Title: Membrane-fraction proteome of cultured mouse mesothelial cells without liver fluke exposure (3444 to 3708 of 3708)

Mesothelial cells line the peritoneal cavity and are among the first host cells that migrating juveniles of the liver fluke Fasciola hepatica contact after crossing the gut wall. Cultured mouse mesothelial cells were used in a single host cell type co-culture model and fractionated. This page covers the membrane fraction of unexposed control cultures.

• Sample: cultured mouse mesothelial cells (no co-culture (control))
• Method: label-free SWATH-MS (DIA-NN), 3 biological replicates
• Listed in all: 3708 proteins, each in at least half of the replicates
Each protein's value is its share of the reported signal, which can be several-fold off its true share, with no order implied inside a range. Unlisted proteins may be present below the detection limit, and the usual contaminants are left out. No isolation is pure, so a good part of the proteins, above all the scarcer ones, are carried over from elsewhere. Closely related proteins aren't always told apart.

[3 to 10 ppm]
Aacs: usual location: cytoplasm and cytosol; Adprs: usual location: nucleus and cytoplasm; Afap1: usual location: cytoplasm and cytoskeleton; Akr7a2: usual location: mitochondrion and Golgi; Alg13: usual location: endoplasmic reticulum; Alkbh5: usual location: nucleus; Ank3: usual location: cytoplasm and cytoskeleton; Ap3b2: usual location: cytoplasmic vesicle and clathrin-coated vesicle membrane.
Arhgef6: usual location: cell projection and lamellipodium; Arl6: usual location: cell projection and cilium membrane; Asap1: usual location: cytoplasm and membrane; Atf6: usual location: endoplasmic reticulum and Golgi; Atf6b: usual location: endoplasmic reticulum and nucleus; Atp5f1d: usual location: mitochondrion; Bloc1s3: usual location: cytoplasm; Bpnt1.
Brpf1: usual location: nucleus and chromosome; Carmil1: usual location: cytoplasm and cytoskeleton; Ccdc50: usual location: cytoplasm; Ccdc6: usual location: cytoplasm and cytoskeleton; Ccdc93: usual location: early endosome; Cdc23; Cdc45: usual location: nucleus; Cdk5: usual location: nucleus and cytoplasm.
Chek1: usual location: nucleus and chromosome; Cks1b; Clasp1: usual location: cytoplasm and cytoskeleton; Clcn3: usual location: cytoplasmic vesicle and secretory vesicle membrane; Cnot11: usual location: cytoplasm and nucleus; Cntnap1: usual location: membrane and cell junction; Cog2: usual location: Golgi; Commd5: usual location: nucleus and cytoplasm.
Commd9: usual location: nucleus and cytoplasmic vesicle; Cops5: usual location: cytoplasm and cytosol; Cpne1: usual location: nucleus and cytoplasm; Cuedc2: usual location: cytoplasm and nucleus; Cwc27: usual location: nucleus; Dclk1; Dctn5: usual location: cytoplasm and cytoskeleton; Dda1.
Ddi2: usual location: cytoplasm and cytosol; Dgke: usual location: membrane and cytoplasm; Dhx34; Dixdc1: usual location: cell junction and focal adhesion; Dnaaf10: usual location: dynein axonemal particle; Dnaaf5: usual location: cytoplasm and cytoplasmic granule; Dock8: usual location: cytoplasm and cell membrane; Dpf2: usual location: nucleus and cytoplasm.
Dtd2: usual location: cytoplasm; Dtnb: usual location: cytoplasm and postsynaptic density; Ears2: usual location: mitochondrion; Eif2b2: usual location: cytoplasm and cytosol; Eif2b4: usual location: cytoplasm and cytosol; Eipr1: usual location: Golgi; Elovl1: usual location: endoplasmic reticulum; Epdr1: usual location: lysosome and secreted.
Epm2aip1: usual location: endoplasmic reticulum; Ercc2: usual location: nucleus and cytoplasm; Faf1: usual location: nucleus; Fah; Fam120c; Farp1: usual location: cell membrane and synapse; Fbxo21; Fbxo7: usual location: cytoplasm and nucleus.
Fdps: usual location: cytoplasm; Fem1b: usual location: cytoplasm and nucleus; Fhl3: usual location: nucleus and cytoplasm; Gatad1: usual location: nucleus; Gcc2: usual location: cytoplasm and Golgi; Gch1: usual location: cytoplasm and nucleus; Gemin4; Gemin8: usual location: nucleus and gem.
Gid8: usual location: cytoplasm and nucleus; Git1: usual location: cytoplasm and presynapse; Gpx4: usual location: mitochondrion and cytoplasm; Grwd1: usual location: nucleus and nucleolus; Gtf2h1: usual location: nucleus; Gtf2h4: usual location: nucleus; Gtpbp3: usual location: mitochondrion; H2ac21: usual location: nucleus and chromosome.
Helz2: usual location: cytoplasm; Hmgn2: usual location: nucleus and cytoplasm; Idua: usual location: lysosome; Ift27: usual location: cell projection and cilium; Ikbkg: usual location: cytoplasm and nucleus; Itprid2: usual location: cytoplasm; Jade1: usual location: nucleus and chromosome; Jup: usual location: cell junction and adherens junction.
Kat7: usual location: nucleus and chromosome; Kiaa0319l: usual location: cytoplasmic granule membrane and Golgi; Kif4: usual location: nucleus and chromosome; Klc1: usual location: cell projection and growth cone; Kmt2d: usual location: nucleus; Kti12; Lactb2: usual location: mitochondrion; Llgl1: usual location: early endosome membrane and Golgi.
Lrba: usual location: cell membrane and endoplasmic reticulum; Lrrc8a: usual location: cell membrane and lysosome; Ltv1; Maged1: usual location: nucleus and cytoplasm; Malsu1: usual location: mitochondrion; Man2c1: usual location: cytoplasm; Manf: usual location: secreted and endoplasmic reticulum; Map7d1: usual location: cytoplasm and cytoskeleton.
Mcts1: usual location: cytoplasm; Mcub: usual location: mitochondrion; Med14: usual location: nucleus; Med24: usual location: nucleus; Med30: usual location: nucleus; Med4: usual location: nucleus; Men1: usual location: nucleus; Mff: usual location: mitochondrion and peroxisome.
Mical1: usual location: cytoplasm and cytoskeleton; Mki67: usual location: chromosome and nucleus; Mnat1: usual location: nucleus; Mon2: usual location: early endosome membrane; Mprip: usual location: cytoplasm and cytoskeleton; Mrpl51: usual location: mitochondrion; Mrrf: usual location: mitochondrion; Mtmr9: usual location: cytoplasm and cell projection.
Myl6b; Myo18a: usual location: Golgi and cytoplasm; Ndc80: usual location: nucleus and chromosome; Ndrg3; Nelfe: usual location: nucleus and chromosome; Nemf: usual location: cytoplasm and cytosol; Niban1: usual location: cytoplasm and membrane; Ninj1: usual location: cell membrane and synaptic cell membrane.
Nisch: usual location: cell membrane and cytoplasm; Nmt2: usual location: cytoplasm and membrane; Nob1: usual location: nucleus; Nol7: usual location: nucleus and nucleolus; Nol8: usual location: nucleus and nucleolus; Nt5dc2; Oxa1l: usual location: mitochondrion; Pcm1: usual location: cytoplasm and cytoskeleton.
Pcnx3: usual location: membrane; Pde4dip: usual location: cytoplasm and cytoskeleton; Pelo: usual location: cytoplasm; Pfdn5: usual location: nucleus; Pgm3; Pias1/Pias2: usual location: nucleus and pml body; Pitpnm1: usual location: cytoplasm and Golgi; Plin4: usual location: cell membrane and cytoplasm.
Pnisr: usual location: nucleus; Pno1: usual location: nucleus and nucleolus; Pnpla2: usual location: lipid droplet and cell membrane; Polr2c: usual location: nucleus; Polr3f: usual location: nucleus; Ppme1; Ppp1r21: usual location: early endosome; Ppp4r3a: usual location: cytoplasm and cytoskeleton.
Ppp6c: usual location: mitochondrion and cytoplasm; Prelid3b; Psme2; Ptms; Ptpn23: usual location: nucleus and cytoplasm; Ptpn9: usual location: cytoplasm; Ranbp10: usual location: cytoplasm and nucleus; Rasa1.
Relch: usual location: recycling endosome and Golgi; Reps1: usual location: membrane and clathrin-coated pit; Rin1: usual location: cytoplasm and membrane; Riox2: usual location: nucleus and nucleolus; Rmnd5a: usual location: nucleus and nucleoplasm; Rnf149: usual location: membrane; Rnpep: usual location: secreted; RO60: usual location: cytoplasm.
Romo1: usual location: mitochondrion; Rpap3; Rpl37: usual location: cytoplasm; Rrp7a: usual location: nucleus and nucleolus; S100a11: usual location: cytoplasm and nucleus; Sacs: usual location: cytoplasm; Sbno1: usual location: nucleus; Sec24d.
Sema3e: usual location: secreted; Setd1a: usual location: nucleus and chromosome; Setdb1: usual location: nucleus and chromosome; Sgms1: usual location: Golgi; Sh3pxd2a: usual location: cytoplasm and cell projection; Slain2: usual location: cytoplasm and cytoskeleton; Slc23a2: usual location: cell membrane; Slc25a28: usual location: mitochondrion.
Slc30a5: usual location: Golgi and cytoplasmic vesicle; Slc31a1: usual location: cell membrane and early endosome membrane; Slc41a3: usual location: mitochondrion; Slc44a2: usual location: cell membrane and mitochondrion; Smarcc2: usual location: nucleus; Snupn: usual location: nucleus and cytoplasm; Snx17: usual location: cytoplasm and early endosome; Spast: usual location: membrane and endoplasmic reticulum.
Stam: usual location: cytoplasm and early endosome membrane; Steep1: usual location: cytoplasm and endoplasmic reticulum; Stk11ip: usual location: cytoplasm; Stk39: usual location: cytoplasm and nucleus; Supt4h1a/Supt4h1b: usual location: nucleus; Synj1: usual location: cytoplasm and perinuclear region; Sys1: usual location: Golgi; Szrd1.
Tcp11l1; Tdp1: usual location: nucleus and cytoplasm; Tent4b: usual location: nucleus and nucleolus; Terf2: usual location: nucleus and chromosome; Thnsl1; Tmem167b: usual location: Golgi; Tmem268: usual location: cell membrane; Tmppe.
Tnk2: usual location: cell membrane and nucleus; Tpst2: usual location: Golgi; Trmt1l: usual location: nucleus and nucleolus; Tspan7: usual location: membrane; Tubal3: usual location: cytoplasm and cytoskeleton; Ubr2: usual location: nucleus and chromosome; Ubxn6: usual location: cytoplasm and cytosol; Uchl4/Uchl3: usual location: cytoplasm.
Usp24; Usp33: usual location: cytoplasm and perinuclear region; Usp36: usual location: nucleus and nucleolus; Usp8: usual location: cytoplasm and nucleus; Ust: usual location: Golgi; Vamp4: usual location: Golgi; Vldlr: usual location: membrane and clathrin-coated pit; Vps36: usual location: cytoplasm and endosome.
Vps39: usual location: cytoplasm and lysosome; Washc3: usual location: early endosome; Wdr37: usual location: cytoplasm and nucleus; Xrn1: usual location: cytoplasm; Yipf6: usual location: Golgi; Ythdf3: usual location: cytoplasm and cytosol; Ywhaz: usual location: cytoplasm and melanosome; Zc3h15: usual location: cytoplasm and nucleus.
Zc3h4: usual location: chromosome; Zc3h7b; Zeb2: usual location: nucleus and chromosome.

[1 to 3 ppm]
Aasdhppt: usual location: cytoplasm and cytosol; Arih1: usual location: cytoplasm and nucleus; Asrgl1: usual location: cytoplasm; Birc6: usual location: Golgi and endosome; Bnip2: usual location: cytoplasm and perinuclear region; Chmp7: usual location: cytoplasm and nucleus; Cyria: usual location: membrane; Ddx59: usual location: cytoplasm and nucleus; Dnajc17: usual location: cytoplasm and nucleus; Dtd1: usual location: nucleus and cytoplasm; Fanci: usual location: nucleus and cytoplasm; Fcsk; Gxylt1: usual location: membrane; Kank2: usual location: cytoplasm and mitochondrion; Kif1b: usual location: cytoplasm and cytoskeleton.
Kif23: usual location: nucleus and cytoplasm; Maco1: usual location: rough endoplasmic reticulum membrane and nucleus; Mtor: usual location: lysosome and endoplasmic reticulum; Nrbp1: usual location: cytoplasm and cell cortex; Papolg: usual location: nucleus; Ptpn13: usual location: cytoplasm and cytoskeleton; Rfc3: usual location: nucleus; Rnf213: usual location: cytoplasm and cytosol; Rtf2: usual location: chromosome; Samd4b: usual location: cytoplasm and nucleus; Snx18: usual location: endomembrane system and endosome membrane; Snx8: usual location: early endosome membrane; Tsc22d1: usual location: cytoplasm and nucleus; Txndc9: usual location: cytoplasm and nucleus; Ube2o: usual location: cytoplasm and nucleus.